Q8SCV8, PHIKZ204 in Pseudomonas phage phiKZ

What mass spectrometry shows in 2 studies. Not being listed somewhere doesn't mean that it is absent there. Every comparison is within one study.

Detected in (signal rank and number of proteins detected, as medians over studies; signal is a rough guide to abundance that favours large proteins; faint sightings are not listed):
  cultured cells (Pseudomonas aeruginosa with Pseudomonas phage phiKZ)	no. 1700 of 2700 (1 study)

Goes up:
  phiKZ infection (5 min) vs uninfected, without Juk [Pseudomonas aeruginosa cells grown in culture]: 13× (n=3)

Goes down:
  Juk-expressing vs Juk-lacking cells, both infected with phiKZ for 5 min [Pseudomonas aeruginosa cells grown in culture]: 4.8× (n=3)